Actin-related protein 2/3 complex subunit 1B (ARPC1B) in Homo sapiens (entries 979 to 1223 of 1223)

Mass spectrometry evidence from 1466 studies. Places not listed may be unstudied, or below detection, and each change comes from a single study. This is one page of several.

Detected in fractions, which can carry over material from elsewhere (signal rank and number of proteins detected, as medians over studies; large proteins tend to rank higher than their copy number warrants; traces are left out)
U2OS cells, microtubule-enriched residue; #820 of 2800 (1 study)
neuroblastoma xenograft, plasma membrane; #1100 of 4400 (1 study)
BEAS-2B cells, cytoplasm; #1100 of 3800 (1 study)
SK-N-AS cells, plasma membrane; #1200 of 4400 (1 study)
kidney organoids, cellular fraction; #1200 of 4100 (1 study)
A549 cells, late endosomes (Homo sapiens with Influenza A virus); #1600 of 7200 (1 study)
16HBE14o- cells, microvesicles (Homo sapiens with Mycobacteroides abscessus); #1300 of 4500 (1 study)
PC-3 cells, membranes; #1300 of 4600 (1 study)

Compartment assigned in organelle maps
actin cytoskeleton; U2OS cells, HEK293 cells

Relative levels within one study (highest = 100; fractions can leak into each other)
Kupffer cells 100, hepatic stellate cells 66, liver sinusoidal endothelial cells 47, hepatocytes 11
HT-29 cells 100, RKO cells 39, induced pluripotent stem cells 24
foreskin fibroblasts 100, embryoid bodies 31, embryonic stem cells 30
foreskin fibroblasts 100, embryoid bodies 50, embryonic stem cells 37
TOM-1 cells cell surface 100, EBV B lymphoblastoid cells cell surface 65, SEM cells cell surface 50, BEL-1 cells cell surface 46, down to RS4;11 cells cell surface 22
MM1 cells 100, Mono-Mac-6 cells 96, OCI-AML2 cells 93, MOLM-13 cells 92, down to KG-1a cells 29
SH-4 cells 100, G-361 cells 94, SK-MEL-1 cells 84, RPMI-7951 cells 75, down to A375 cells 49
TALL-104 cells 100, COG-LL-394h cells 65, COG-LL-356h cells 57, Kasumi-10 cells 52, down to HPB-ALL cells 17
SU.86.86 cells 100, KYSE-270 cells 48, TT cells 43, COR-L24 cells 16
AsPC-1 cells 100, Hs 766T cells 67, PL45 cells 54, MIA PaCa-2 cells 42
foreskin fibroblasts 100, 2102Ep cells 38, embryonic stem cells 25
SK-BR-3 cells membranes 100, Caco-2 cells membranes 47, PNT2 cells membranes 33
HUVEC 100, iPSC-derived endothelial cells 82, induced pluripotent stem cells 19
Jurkat cells 100, CAL-33 cells 87, SK-N-AS cells 73, HEK293T cells 21
stromal vascular fraction 100, white adipose tissue 39, adipocytes 17
RPE1 cells 100, U2OS cells 56, HCT116 cells 54, HEK293T cells 21
SNU-387 cells 100, SNU-182 cells 80, Hep3B cells 57, HuH-1 cells 55, down to HLE cells 33
NCI-H2030 cells 100, SK-MEL-2 cells 87, MCF7 cells 73, NCI-H1975 cells 65, down to K562 cells 38
SNU-387 cells 100, SNU-182 cells 81, Hep3B cells 58, HuH-1 cells 57, down to HLE cells 33
GIN31 cells 100, GIN8 cells 58, astrocytes 54, GIN28 cells 41
pancreatic stellate cells 100, PANC-1 and stellate cell co-culture 42, PANC-1 cells 36
KURAMOCHI cells 100, SK-OV-3 cells 72, CaOV3 cells 64, ES-2 cells 61, down to A2780 cells 41
gastric tumor tissue immune cells 100, gastric tumor stroma 37, gastric tumor tissue 37
NOMO-1 cells 100, MOLM-16 cells 77, K562 cells 39
fractions of HEK293T cells: microsomes 100, whole 72, SEC61b-positive ER membrane vesicles 49
fractions of MDA-MB-231 cells: large extracellular vesicles 100, motile vesicles 80, blebbisomes 78, small extracellular vesicles 44

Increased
PeS-9 (4 µM, 48 h) vs DMSO vehicle, in human 22Rv1 prostate cancer cells: 2× (n=3)
BRAF-inhibitor-resistant A375R vs parental A375, both DMSO-treated, in BRAF-inhibitor-resistant human A375R melanoma cells selected with PLX4032 vs human A375 melanoma cells: 2.2× (n=4)
doxycycline-induced EWSR1-FLI1 knockdown vs untreated, in human A673 Ewing sarcoma cells with doxycycline-inducible EWSR1-FLI1 shRNA: 1.7× (n=3)
ulcerative colitis affected area vs control, in ascending colon biopsies from pediatric patients: 1.6× (n=30)
activated platelet-rich plasma vs platelet-poor plasma, in blood plasma fractions of elderly patients after depletion of abundant proteins: 8× (n=32)
triple-negative breast tumor vs matched adjacent non-tumor tissue, in surgically resected breast tissue from patients with triple-negative breast cancer: 2.5× (n=9)
SARS-CoV-2 infection (24 h) vs mock, in human Calu-3 cells: 1.4× (n=3)
hESC-macrophage engraftment vs no macrophages, day 3, in engineered cardiac microtissues from human embryonic stem cell-derived cardiomyocytes and fibroblasts: 2.5× (n=7)
hESC-macrophage engraftment vs no macrophages, day 14, in engineered cardiac microtissues from human embryonic stem cell-derived cardiomyocytes and fibroblasts: 2.1× (n=9)
differentiated cells vs stem cells, in differentiated epithelial cells of human colon organoids grown in vitro vs stem cells of human colon organoids grown in vitro: 1.5× (n=3)
Toxoplasma gondii infection vs uninfected, in cultured human cells: 1.7× (n=6)
embryoid body differentiation vs undifferentiated stem cells, in embryoid bodies differentiated from human HS980 embryonic stem cells vs human HS980 embryonic stem cells: 1.3× (n=3)
active eosinophilic esophagitis vs controls without active disease, in esophageal biopsies from people: 1.7× (n=15)
Barrett's esophagus vs normal esophagus, in esophageal biopsies from humans: 6.3× (n=5)
HSV-1 infection 36 h vs 0 h, in human gingival fibroblasts cultured in vitro: 1.8× (n=3)
HSV-1 infection 72 h vs 0 h, in human gingival fibroblasts cultured in vitro: 1.6× (n=3)
MRPS27 knockout vs wild type, in human HEK293 cells: 1.7× (n=4)
ATP5F1B knockout vs wild type, in human HEK293 cells: 1.9× (n=3)
SDHA knockout vs control, in human HEK293 cells: 1.9× (n=3)
day 12 of hepatogenic differentiation vs day 0 undifferentiated, in human induced pluripotent stem cells undergoing hepatogenic differentiation: 1.9× (n=4)
day 12 of HC3X differentiation vs day 0 undifferentiated, in human induced pluripotent stem cells undergoing hepatogenic differentiation: 2.2× (n=4)
day 20 of HC3X differentiation vs day 0 undifferentiated, in human induced pluripotent stem cells undergoing hepatogenic differentiation: 2.5× (n=4)
ATRA (10 µM, 72 h) vs no ATRA, wild type, in human HL-60 cells: 1.5× (n=2)
sodium butyrate (0.5 mM, 5 days) vs undifferentiated, in human HL-60 clone 15 cells: 1.5× (n=4)
induced hepatocytes vs iPSCs, both control, in induced hepatocytes differentiated from human iPSCs in culture vs human induced pluripotent stem cells: 2.1× (n=5)
ATG12 knockout vs wild type, in day-12 induced neurons derived from human H9 embryonic stem cells: 1.3× (n=3)
lesional psoriasis skin vs healthy control skin, in laser-microdissected inner epidermis (excluding stratum corneum) of human skin biopsies: 1.7× (n=8)
Crohn's disease vs healthy control, in intestinal biopsies (ileum or colon) from newly diagnosed, treatment-naive patients and healthy controls: 1.8× (n=67)
TNFα and IL-1β stimulation (14 days) vs unstimulated, in small extracellular vesicles from the supernatant of human iPSC-derived astrocytes: 2× (n=5)
iPSC-derived endothelial cells (day 21) vs undifferentiated iPSCs, in human iPSC-derived endothelial cells vs human induced pluripotent stem cells: 4.4× (n=3)
day 17 of differentiation vs day 0, in human induced pluripotent stem cells differentiated into keratinocytes in culture: 3.3× (n=5)
day 17 of differentiation vs day 0 iPSCs, in human Ff-I01 iPSCs differentiated into hepatocyte-like cells in 2D culture: 2.5× (n=2)
day 21 of differentiation vs day 0 iPSCs, in human Ff-I01 iPSCs differentiated into hepatocyte-like cells in 2D culture: 2.5× (n=3)
basal-out suspension culture vs Matrigel culture, both in differentiation medium for 6 days, in human jejunal enteroids derived from adult stem cells: 1.6× (n=4)
apical-out suspension culture vs Matrigel culture, both in differentiation medium for 6 days, in human jejunal enteroids derived from adult stem cells: 2× (n=4)
diabetic kidney disease vs non-diseased kidney, in formalin-fixed paraffin-embedded kidney explant tissue from humans: 2.2× (n=5)
lymphocyte-rich hepatocellular carcinoma vs adjacent normal tissue, in formalin-fixed paraffin-embedded liver tissue from patients with hepatocellular carcinoma: 2.1× (n=13)
severe alcohol-related hepatitis vs healthy liver, in RIPA-soluble protein fraction of human liver tissue: 2× (n=11)
alcohol-related cirrhosis vs healthy liver, in RIPA-soluble protein fraction of human liver tissue: 1.6× (n=11)
severe alcohol-related hepatitis vs healthy liver, in RIPA-insoluble protein fraction of human liver tissue: 2.4× (n=11)
10 nM R1881 vs ethanol vehicle, in human LNCaP cells grown in charcoal-stripped serum medium: 1.9× (n=3)
fibrotic uninvolved airways vs non-fibrotic control airways, in airway cells laser-microdissected from human lung tissue sections: 1.7× (n=6)
fibrotic honeycomb airways vs non-fibrotic control airways, in airway cells laser-microdissected from human lung tissue sections: 1.9× (n=6)
TGF-β1 (10 days) vs untreated, in human MCF10A cells: 1.4× (n=2)
palbociclib (7 days) vs DMSO, in serum-containing medium, in human MDA-MB-231 breast cancer cells: 1.5× (n=2)
palbociclib (7 days) vs DMSO, serum-free medium for the last 24 h, in human MDA-MB-231 breast cancer cells: 1.6× (n=3)
palbociclib (7 days) vs DMSO, in serum-free culture medium of human MDA-MB-231 breast cancer cells: 1.4× (n=3)
radioresistant vs parental (radiosensitive), in human MDA-MB-231 triple-negative breast cancer cells: 1.6× (n=3)
doxycycline-induced EWSR1-FLI1 knockdown vs untreated, in human MHH-ES-1 Ewing sarcoma cells with doxycycline-inducible EWSR1-FLI1 shRNA: 3.1× (n=3)
day 120 vs day 40 in hSYN1::dTomato+ neurons, in hSYN1::dTomato-positive cells FACS-sorted from telencephalic organoids grown from human H9 dual reporter stem cells: 1.3× (n=3)
PAR2 agonist AC 264613 (100 µM, 3 h) vs untreated, in neutrophil extracellular traps released by human blood neutrophils: 2.4× (n=3)
acinar cell carcinoma vs normal, in formalin-fixed paraffin-embedded pancreas tissue from people: 2.8× (n=9)
pancreatoblastoma vs normal, in formalin-fixed paraffin-embedded pancreas tissue from people: 2.2× (n=9)
pancreatic ductal adenocarcinoma vs normal, in formalin-fixed paraffin-embedded pancreas tissue from people: 5× (n=9)
day 59 duct-like organoids vs day 13 pancreatic progenitors, in pancreatic cells differentiated in vitro from human embryonic stem cell line HUES8: 1.5× (n=3)
PC3 prostate cancer cells vs benign RWPE-1 cells, both in MEM, in human PC3 prostate cancer cells vs human RWPE-1 benign prostate epithelial cells: 2.4× (n=3)
signet ring carcinoma cells vs non-cancerous epithelial cells, in laser-microdissected cells from formalin-fixed prostate tissue of a patient with signet ring cell carcinoma: 1.8× (n=3)
doxycycline-induced EWSR1-FLI1 knockdown vs untreated, in human RD-ES Ewing sarcoma cells with doxycycline-inducible EWSR1-FLI1 shRNA: 1.8× (n=3)
48 h after enzymatic dissociation vs undissociated monolayer, in human induced pluripotent stem cell-derived retinal pigment epithelium monolayers: 1.4× (n=3)
retinoic acid (7 days) vs vehicle, in human SH-SY5Y neuroblastoma cells: 1.8× (n=3)
FT671 vs DMSO, undifferentiated, in human SH-SY5Y neuroblastoma cells: 1.7× (n=3)
retinoic acid in 10% FBS for 6 days vs undifferentiated, in human SH-SY5Y neuroblastoma cells: 1.7× (n=3)
retinoic acid then retinoic acid plus TPA in 10% FBS for 6 days vs undifferentiated, in human SH-SY5Y neuroblastoma cells: 3× (n=3)
retinoic acid in 3% FBS for 6 days vs undifferentiated, in human SH-SY5Y neuroblastoma cells: 2.1× (n=3)
retinoic acid then retinoic acid plus TPA in 3% FBS for 6 days vs undifferentiated, in human SH-SY5Y neuroblastoma cells: 2.7× (n=3)
keloid scar vs adjacent normal skin, in normal skin tissue adjacent to keloid scars from patients: 1.8× (n=6)
skin incision vs contralateral non-incised skin, in skin biopsies of human volunteers: 1.8× (n=21)
2 days after wounding vs 1 day after wounding, in full-thickness skin biopsies from leg wounds of healthy older adults: 1.5× (n=14)
7 days after wounding vs 1 day after wounding, in full-thickness skin biopsies from leg wounds of healthy older adults: 1.9× (n=14)
periprosthetic joint infection vs non-infectious arthroplasty failure, in sonicate fluid from arthroplasty components removed at revision surgery from people: 1.7× (n=24)
reconditioning with whole blood vs decellularized, in tissue-engineered human veins: 1.4× (n=15)

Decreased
long-term zinc treatment vs untreated, in human 22Rv1 prostate cancer cells: 1.5× (n=3)
thalidomide-degrader-resistant vs parental, in human A1847 ovarian cancer cells: 1.6× (n=4)
SARS-CoV-2 infection vs mock, in primary human brain astrocytes cultured from healthy cortical tissue: 1.5× (n=3)
HIV-1 and SARS-CoV-2 co-infection vs mock, in primary human brain astrocytes cultured from healthy cortical tissue: 1.8× (n=3)
EBV infection (2 days) vs uninfected, in primary B cells isolated from human peripheral blood and cultured: 1.6× (n=3)
EBV infection (4 days) vs uninfected, in primary B cells isolated from human peripheral blood and cultured: 1.8× (n=3)
EBV infection (7 days) vs uninfected, in primary B cells isolated from human peripheral blood and cultured: 1.8× (n=3)
EBV infection (14 days) vs uninfected, in primary B cells isolated from human peripheral blood and cultured: 1.8× (n=3)
EBV infection (28 days) vs uninfected, in primary B cells isolated from human peripheral blood and cultured: 1.9× (n=3)
7 days storage vs immediate processing, citrate tube, in large extracellular vesicles isolated from blood plasma of healthy adults: 3.6× (n=3)
adipogenic differentiation (14 days) vs undifferentiated, in human bone marrow-derived mesenchymal stromal cells expanded in culture: 1.7× (n=5)
3D culture vs 2D culture, in human C3A hepatocellular carcinoma cells: 1.6× (n=3)
TNFa-mix vs untreated, in human Caco-2 cells: 2.1× (n=6)
14 days of differentiation (PBS) vs undifferentiated, in human neural stem cells differentiated in culture for 14 days vs human neural stem cells in culture: 1.9× (n=3)
30 days of differentiation vs undifferentiated stem cells, in human neocortex-derived neuroepithelial stem cell cultures: 4.6× (n=3)
60 days of differentiation vs undifferentiated stem cells, in human neocortex-derived neuroepithelial stem cell cultures: 3.1× (n=3)
90 days of differentiation vs undifferentiated stem cells, in human neocortex-derived neuroepithelial stem cell cultures: 3.1× (n=3)
120 days of differentiation vs undifferentiated stem cells, in human neocortex-derived neuroepithelial stem cell cultures: 2.5× (n=2)
chronic heat stress 39 °C for 4 days vs 37 °C, Hsp90α knockout, in human HEK293T cells: 1.7× (n=3)
MG132 vs DMSO in complete medium, in human HEK293T cells: 1.8× (n=4)
HCMV infection (72 h) vs mock, in wild-type cells, in human HFF-1 foreskin fibroblasts: 1.5× (n=4)
HCMV infection (72 h) vs mock, in ZAP knockout cells, in human HFF-1 foreskin fibroblasts: 1.6× (n=4)
50 µM mitragynine (24 h) vs DMSO vehicle, in human HT-29 colorectal adenocarcinoma cells: 1.5× (n=5)
Ngn2-induced neurons (18 days) vs hiPSCs, in human hiPSC-derived Ngn2-induced neurons vs human hiPSCs: 3.7× (n=2)
day 2 vs day 0 of neuronal differentiation, in H9 human embryonic stem cells differentiating into induced neurons by NGN2 induction: 1.5× (n=2)
day 4 vs day 0 of neuronal differentiation, in H9 human embryonic stem cells differentiating into induced neurons by NGN2 induction: 2.2× (n=2)
day 6 vs day 0 of neuronal differentiation, in H9 human embryonic stem cells differentiating into induced neurons by NGN2 induction: 2.8× (n=2)
day 8 vs day 0 of neuronal differentiation, in H9 human embryonic stem cells differentiating into induced neurons by NGN2 induction: 2.9× (n=2); this study has 2 more such comparisons
9 days of differentiation vs undifferentiated iPSCs, in human iPSC-derived NGN2-induced glial-free excitatory neurons (igNeurons) differentiated from iPSCs: 3.7× (n=3)
day 40 neurons vs undifferentiated iPSCs, in human iPSC-derived NGN2-induced glial-free excitatory neurons (igNeurons) differentiated from iPSCs: 2.5× (n=3)
day 7 of neuronal induction vs undifferentiated iPSCs, in human iPSC-derived cells carrying doxycycline-inducible NGN2, cultured feeder-free: 2× (n=3)
day 14 of neuronal induction vs undifferentiated iPSCs, in human iPSC-derived cells carrying doxycycline-inducible NGN2, cultured feeder-free: 1.9× (n=3)
iPSC 201B7 vs parental dermal fibroblasts, in human induced pluripotent stem cells 201B7 vs human dermal fibroblasts HDF1388 in culture: 3.8× (n=3)
day 3 of neuronal differentiation vs undifferentiated iPSCs, in human KOLF2.1J iPSCs differentiated into neurons in culture: 2.5× (n=5)
day 5 vs day 0 of doxycycline-induced NGN3 differentiation, in human NGN3-inducible iPSC-derived neurons (NGN3m line) differentiated in culture: 1.9× (n=3)
chronic BRAF-inhibitor resistant vs parental, both DMSO-treated, in human K029A melanoma cells: 1.7× (n=3)
ATP6V1E1 knockdown vs non-targeting control, in lysosomes isolated by Lyso-IP from human K562 CRISPRi cells (total lysosomal extract): 1.6× (n=3)
100 nM CG-428 (2 h) vs DMSO, in human KM-12 colorectal cancer cells: 1.9× (n=3)
differentiation day 2 (48 h) vs proliferating myoblasts (day -1), in immortalized human KM155C25 skeletal muscle satellite cells: 1.3× (n=3)
differentiation day 3 (72 h) vs proliferating myoblasts (day -1), in immortalized human KM155C25 skeletal muscle satellite cells: 1.7× (n=3)
differentiation day 4 (96 h) vs proliferating myoblasts (day -1), in immortalized human KM155C25 skeletal muscle satellite cells: 1.9× (n=3)
hepatocellular carcinoma vs intrahepatic cholangiocarcinoma on normal liver, in fresh-frozen tumour tissue from patients with liver or bile duct cancers: 2.4× (n=6)
LNCaP prostate cancer cells vs benign RWPE-1 cells, both in MEM, in human LNCaP prostate cancer cells vs human RWPE-1 benign prostate epithelial cells: 2.3× (n=3)
day 15 of differentiation vs day 0, wild type, in human LUHMES cells differentiated towards neurons in culture: 2.3× (n=3)
doxycycline-induced expanded PABPN1 (Ala16) vs vehicle, in soluble nuclear fraction of human MB135 myoblasts with inducible PABPN1 Ala16: 1.5× (n=3)
day 21 neural stem cells vs day 0 iPSCs, in 3D neural stem cell spheroids derived from human SBAD2 iPSCs by neural induction vs human SBAD2 induced pluripotent stem cells: 1.9× (n=5)
day 8 vs day 0 of neuronal induction, 2D culture, in human ReNcell neural stem cells differentiated into neurons: 1.8× (n=2)
day 18 vs day 0 of neuronal induction, 2D culture, in human ReNcell neural stem cells differentiated into neurons: 1.8× (n=2)
day 8 vs day 0 of neuronal induction, 3D culture, in human ReNcell neural stem cells differentiated into neurons: 1.5× (n=2)
day 18 vs day 0 of neuronal induction, 3D culture, in human ReNcell neural stem cells differentiated into neurons: 1.9× (n=2)
6 months after non-surgical periodontal treatment vs before treatment, in saliva of adults with stage III grade C periodontitis: 2.2× (n=10)
10 µM TBBPS vs DMSO (4 days), in in vitro differentiated human SGBS adipocytes: 1.6× (n=4)
rosiglitazone vs DMSO (8 days), in in vitro differentiated human SGBS adipocytes: 1.6× (n=3)
10 µM TBBPS vs DMSO (8 days), in in vitro differentiated human SGBS adipocytes: 1.7× (n=4)
differentiated vs undifferentiated, wild type, in human SH-SY5Y neuroblastoma cells: 1.8× (n=3)
leiomyosarcoma vs undifferentiated pleomorphic sarcoma, in formalin-fixed paraffin-embedded soft tissue sarcoma tumours from patients: 2× (n=10)
synovial sarcoma vs undifferentiated pleomorphic sarcoma, in formalin-fixed paraffin-embedded soft tissue sarcoma tumours from patients: 2.5× (n=8)
chronic vs acute stimulation at day 6, in in vitro stimulated primary human T cells: 1.8× (n=3)
chronic vs acute stimulation at day 8, in in vitro stimulated primary human T cells: 1.9× (n=3)
M1 polarisation (IFN-γ and LPS) vs unpolarised M0, in serum-free conditioned medium from PMA-differentiated human THP-1 macrophages: 1.6× (n=3)

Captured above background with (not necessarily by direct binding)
StcE E447D pull-down vs unenriched lysate, in StcE E447D mucin pull-downs from human Capan-2 pancreatic cancer cell lysate vs human Capan-2 pancreatic cancer cell lysate: 16× (n=3)
nanoparticle set A enrichment vs no nanoparticles, in human cerebrospinal fluid peptides in the flow-through of mixed-mode anion exchange glycopeptide enrichment: 6.3× (n=2)
IL-23alpha co-IP vs empty vector, both UV-irradiated, in co-immunoprecipitates from transfected human cells: 4.1× (n=3)
FLAG-BGRL pull-down vs empty vector, in anti-FLAG pull-downs from human HCT116 cells: 2.1× (n=6)
UTP4-GFP pull-down vs control, in anti-GFP pull-downs from human HCT116 cells: 3.6× (n=3)
anti-GFP vs anti-IgG pull-down, cells expressing GFP, in immunoprecipitates from human HEK293T cells: quantified only in anti-GFP, GFP (n=3)
anti-GFP vs anti-IgG pull-down, cells expressing mRFP-Q74 and GFP, in immunoprecipitates from human HEK293T cells: 2.3× (n=3)
RPL19-9xFLAG pull-down vs parental HEK293T pull-down, in anti-FLAG pull-downs from human HEK293T cells: 2× (n=4)
FLAG-BGRL pull-down vs empty vector, in anti-FLAG pull-downs from human HKE3 cells: 3× (n=8)
Coronin 1B-GFP pull-down vs GFP alone, in GFP-Trap pull-downs from human dermal microvascular endothelial HMEC cells: quantified only in Coro1B-GFP (n=4)
ArpC5-GFP pull-down vs GFP alone, not infected, in anti-GFP pull-downs from hTERT-immortalized human umbilical vein endothelial cells: quantified only in ArpC5, uninfected (n=3, technical repeats)
ArpC5-GFP pull-down vs GFP alone, infected with Neisseria meningitidis, in anti-GFP pull-downs from hTERT-immortalized human umbilical vein endothelial cells: quantified only in ArpC5, infected (n=3, technical repeats)
anti-AAK1 IP from wild-type vs AAK1 knockout cells, in anti-AAK1 immunoprecipitates from human hTERT RPE1 cells: 6.1× (n=4)
StcE E447D pull-down vs unenriched lysate, in StcE E447D mucin pull-downs from human K562 leukemia cell lysate vs human K562 leukemia cell lysate: 13× (n=3)
D-DAM21 pull-down vs L-DAM21 pull-down, in streptavidin pull-downs with biotinylated monobodies from human K562 cell lysate: quantified only in D-DAM21 (n=3)
anti-USP15 IP vs IgG IP, both after mitomycin C, in immunoprecipitates from human MV4-11 acute myeloid leukemia cells: 2.2× (n=3)
StcE E447D pull-down vs unenriched lysate, in StcE E447D mucin pull-downs from human OVCAR-3 ovarian cancer cell lysate vs human OVCAR-3 ovarian cancer cell lysate: 17× (n=3)
anti-phospho-STAT3 (Y705) pull-down vs IgG control pull-down, scrambled siRNA, in pull-downs from human primary CD4+ T cells differentiated in culture into Th17 cells: 44× (n=4)

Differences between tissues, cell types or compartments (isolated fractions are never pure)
embryonal carcinoma cells vs foreskin fibroblasts, in Homo sapiens: 2.5× lower (n=3)
primary adipocytes vs stromal vascular fraction, in Homo sapiens: 5.8× lower (n=7)
EV-rich SEC fraction vs bulk protein SEC fraction, in Homo sapiens ascites: 5.3× higher (n=12)
immune-enriched vs tumor-enriched cellular neighborhood, in archival FFPE triple-negative breast cancer tissue, laser-microdissected cellular neighborhoods: 2.8× higher (n=4)
cancer-associated fibroblasts vs cancer cell lines, in Homo sapiens: 1.8× higher (n=3)
P2 subpopulation vs unfractionated bulk sEVs, in Homo sapiens cardiac progenitor cells extracellular vesicles: 1.9× lower (n=4)
P1 vs P2 subpopulation, in small extracellular vesicles from human cardiac progenitor cell cultures, SEC-separated: 1.8× higher (n=4)
nucleus vs cytosol, resting cells, in Homo sapiens CD4+ T cells: 2.2× lower (n=3)
membrane/organelle fraction vs cytosol, resting cells, in Homo sapiens CD4+ T cells: 2.7× lower (n=3)
embryonic stem cells vs foreskin fibroblasts, in Homo sapiens: 4× lower (n=3)
FOXJ1-positive vs FOXJ1-negative epithelium, in laser-microdissected epithelial cells from human fallopian tube lesions and high-grade serous carcinoma: 1.9× lower (n=25)
fibroblasts vs embryonic stem cells, in Homo sapiens: 2.4× higher (n=3)
fibroblastic foci vs IPF alveoli, in laser-capture microdissected formalin-fixed lung tissue from humans: 3.1× higher (n=12)
foreskin fibroblasts vs H9 embryonic stem cells, in Homo sapiens: 3.2× higher (n=3)
foreskin fibroblasts vs HS980 embryonic stem cells, in Homo sapiens: 2.7× higher (n=3)
nuclear vs cytoplasmic fraction, mock-infected, in Homo sapiens foreskin fibroblasts: 3.5× higher (n=3)
microsomes vs cell lysate, in human HEK293T cells expressing cleavable epitope-tagged SEC61b: 1.3× higher (n=3)
hepatic stellate cells vs hepatocytes, in Homo sapiens: 6.3× higher (n=3)
HT-29 cells vs iPSCs, in Homo sapiens: 4.1× higher (n=3)
Huh-7 Lunet hepatoma cells vs HEK293 cells, in Homo sapiens: 2.9× higher (n=4)
HUVECs vs iPSCs, in Homo sapiens: 4.5× higher (n=3)
30,000 g pellet vs 10,000 g pellet, in extracellular vesicles from conditioned medium of human Jurkat cells: 1.8× higher (n=3)
100,000 g pellet vs 10,000 g pellet, in extracellular vesicles from conditioned medium of human Jurkat cells: 2.8× higher (n=3)
KURAMOCHI vs OVSAHO cells, in Homo sapiens: 1.6× higher (n=6)
KURAMOCHI vs NIHOVCAR3 cells, in Homo sapiens: 1.8× higher (n=6)
KURAMOCHI vs CAOV3 cells, in Homo sapiens: 1.6× higher (n=6)
liver sinusoidal endothelial cells vs hepatocytes, in Homo sapiens: 4.3× higher (n=3)
low-density vs normal-density neutrophils, both from G-CSF-treated donors, in Homo sapiens: 1.6× lower (n=6)
MCF-7 vs HEK293 cells, in Homo sapiens: 2.1× higher (n=3)
MoVes vs small EVs, in extracellular vesicles from human MDA-MB-231 breast cancer cells: 1.9× higher (n=3)
extracellular vesicle fraction vs soluble factor fraction, in serum-free conditioned medium of human MRC5 lung fibroblasts: 23× lower (n=5)
hSYN1::dTomato+ neurons vs SOX2::EGFP+ progenitors at day 40, in Homo sapiens: 1.5× lower (n=3)
stroma vs tumor epithelium, in Homo sapiens: 1.6× higher (n=15)
PC3 vs 22RV1 cells, both vehicle controls in full medium, in Homo sapiens: 4.4× higher (n=2)
RS4;11 B-ALL cells vs EBV B lymphoblastoid cells, in Homo sapiens cell surface: 3.1× lower (n=3)
small extracellular vesicles vs cell lysate, in human SW480 colorectal cancer cells: 4.6× higher (n=3)
large extracellular vesicles vs cell lysate, in human SW480 colorectal cancer cells: 6.3× higher (n=3)
small membrane-bound remnants vs cell lysate, in human SW480 colorectal cancer cells: 3.4× higher (n=3)
small extracellular vesicles vs cell lysate, in human SW620 colorectal cancer cells: 11× higher (n=3)
large extracellular vesicles vs cell lysate, in human SW620 colorectal cancer cells: 13× higher (n=3)
small membrane-bound remnants vs cell lysate, in human SW620 colorectal cancer cells: 4.8× higher (n=3)
extracellular vesicles vs whole cell lysate, in Homo sapiens trophectoderm stem cells: quantified only in EVs (n=6)
whole adipose tissue vs stromal vascular fraction, in Homo sapiens: 2.4× lower (n=7)

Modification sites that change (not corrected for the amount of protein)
K308 ubiquitylation (GlyGly on lysine) (O15143): atrial fibrillation vs sinus rhythm, in left atrial appendage tissue of patients undergoing cardiac valve surgery: 1.6× lower (n=3)
K367 acetylation (O15143): HDAC3 knockout with catalytically inactive HDAC3 vs wild type, in human HAP1 cells: 1.4× higher (n=3)
S310 phosphorylation (O15143): 10% serum (10 min) vs untreated, in human cardiac myocytes (HCM) in culture: 1.6× higher (n=4)
S310 phosphorylation (O15143): activation for 15 min vs unstimulated, in human Jurkat T cells: 7.9× higher (n=3)
S310 phosphorylation (O15143): activation for 6 h vs unstimulated, in human Jurkat T cells: 4.9× higher (n=3)
S310 phosphorylation (O15143): 10% serum (10 min) vs untreated, in human ML-1 cells: 2.2× higher (n=4)
S310 phosphorylation (O15143): differentiated adipocytes (solvent) vs preadipocytes, in differentiated human SGBS adipocytes at day 12 vs human SGBS preadipocytes: 9.2× higher (n=4)
S311 phosphorylation (O15143): 10% serum (10 min) vs untreated, in human BT-474 cells: 3.9× lower (n=4)
S311 phosphorylation (O15143): 10% serum (10 min) vs untreated, in human cardiac myocytes (HCM) in culture: 2.9× lower (n=4)
S311 phosphorylation (O15143): 10% serum (10 min) vs untreated, in human ML-1 cells: 17× lower (n=4)
S311 phosphorylation (O15143): differentiated adipocytes (solvent) vs preadipocytes, in differentiated human SGBS adipocytes at day 12 vs human SGBS preadipocytes: 6.2× higher (n=4)
S311 phosphorylation (O15143): SCF (8 min) vs untreated, in human skin-derived mast cells cultured from skin: 2.2× higher (n=3)
S311 phosphorylation (O15143): SCF (30 min) vs untreated, in human skin-derived mast cells cultured from skin: 2.8× higher (n=3)
S311 phosphorylation (O15143): SCF (8 min) vs untreated, in human skin-derived mast cells cultured from foreskin tissue: 2.2× higher (n=3)
S311 phosphorylation (O15143): SCF (30 min) vs untreated, in human skin-derived mast cells cultured from foreskin tissue: 2.8× higher (n=3)
S336 phosphorylation (O15143): 10% serum (10 min) vs untreated, in human cardiac myocytes (HCM) in culture: 2× lower (n=4)
S336 phosphorylation (O15143): kinase-dead DYRK1A(K188R)-SFB vs wild-type DYRK1A-SFB overexpression, in human RPE-1 retinal pigment epithelial cells: 1.4× lower (n=4)
Y35 tyrosine phosphorylation (O15143): CSK inhibitor (120 min) vs DMSO, in human HBL1 B-cell lymphoma cells: 1.8× lower (n=3)